**Macaca mulatta Stress-induced-phosphoprotein 1 (STIP1)**

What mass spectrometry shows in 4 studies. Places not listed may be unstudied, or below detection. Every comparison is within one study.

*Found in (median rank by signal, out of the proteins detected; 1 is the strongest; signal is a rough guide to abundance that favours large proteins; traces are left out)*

adrenal gland	no. 340 of 7100 (1 study)
thymus	no. 330 of 6800 (1 study)
ovary	no. 290 of 4400 (1 study)
spleen	no. 400 of 6400 (1 study)
hypothalamus	no. 390 of 6100 (1 study)
fallopian tube	no. 420 of 6400 (1 study)
stomach	no. 450 of 6600 (1 study)
uterus	no. 440 of 4800 (1 study)
superior temporal gyrus	no. 510 of 6000 (1 study)
duodenum	no. 520 of 5900 (1 study)
pancreas	no. 500 of 5300 (1 study)
carotid artery	no. 500 of 4500 (1 study)
femoral artery	no. 460 of 3500 (1 study)
thyroid gland	no. 550 of 5000 (1 study)
pituitary gland	no. 660 of 7200 (1 study)
skeletal muscle	no. 350 of 2000 (1 study)
supramarginal gyrus	no. 620 of 6200 (1 study)
frontal pole	no. 620 of 6000 (1 study)
liver	no. 750 of 4900 (1 study)
dorsolateral prefrontal cortex	no. 360 of 1100 (1 study)
heart	no. 630 of 3300 (1 study)
entorhinal cortex	no. 400 of 1300 (1 study)
primary visual cortex	no. 420 of 1200 (1 study)
seminal plasma	no. 700 of 1600 (1 study)

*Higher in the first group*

gestation day 110 vs day 85, in albumin-depleted amniotic fluid from pregnant rhesus macaques: 1.5× (n=7)